# PSMA3 – Proteasome subunit alpha type-3, Bos taurus

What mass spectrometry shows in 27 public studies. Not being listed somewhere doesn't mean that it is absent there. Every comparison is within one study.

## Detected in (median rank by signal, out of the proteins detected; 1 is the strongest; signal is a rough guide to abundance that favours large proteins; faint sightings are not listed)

submandibular gland | #150 of 3100 (1 study)
soft palate epithelial cells (Bos taurus with Foot-and-mouth disease virus) | #190 of 2400 (1 study)
myoblasts | #350 of 4800 (1 study)
liver | #160 of 720 (1 study)
cumulus cells | #390 of 2100 (1 study)
testis | #580 of 4400 (1 study)
anterior pituitary | #610 of 3800 (1 study)
granulosa cells | #680 of 4100 (1 study)
rumen wall | #270 of 560 (1 study)
sperm | #490 of 1700 (3 studies, 350 to 520)
milk somatic cells | #520 of 1500 (1 study)
kidney | #1000 of 5200 (1 study)
rumen epithelium | #810 of 3000 (1 study)
MDBK cells (Bos taurus with Caprine alphaherpesvirus 1) | #950 of 3100 (1 study)
MDBK cells | #960 of 3100 (1 study)
vitreous humor | #600 of 1200 (1 study)
corpus luteum | #770 of 1700 (1 study)
blastocyst | #860 of 2200 (2 studies, 820 to 910)
arcuate nucleus | #1300 of 4300 (1 study)
4-6 cell embryo | #810 of 1600 (1 study)
skeletal muscle | #620 of 940 (1 study)
embryo | #840 of 1700 (1 study)
8-12 cell embryo | #880 of 1600 (1 study)
peripheral blood lymphocytes | #1100 of 1900 (1 study)

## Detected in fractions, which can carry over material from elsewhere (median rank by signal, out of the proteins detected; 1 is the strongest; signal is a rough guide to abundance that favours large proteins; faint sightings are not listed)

oviduct, decellularized extracellular matrix | #550 of 2500 (1 study)
endometrium, decellularized extracellular matrix | #490 of 1900 (1 study)
uterine fluid, extracellular vesicles | #560 of 2100 (1 study)
ovarian medulla, decellularized extracellular matrix | #640 of 2200 (1 study)

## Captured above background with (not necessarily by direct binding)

anti-PA200 pull-down vs OX8 control antibody pull-down, in immunoprecipitates from bovine testis: 34x (n=4)
MCP21 (anti-alpha2) pull-down vs OX8 control antibody pull-down, in immunoprecipitates from bovine testis: 180x (n=4)
anti-alpha4s pull-down vs OX8 control antibody pull-down, in immunoprecipitates from bovine testis: 65x (n=4)

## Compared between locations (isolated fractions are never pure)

outer cortex region 2 vs inner cortex, in insoluble fraction of lens cortex fiber cells from bovine lenses: 2.2x lower (n=4)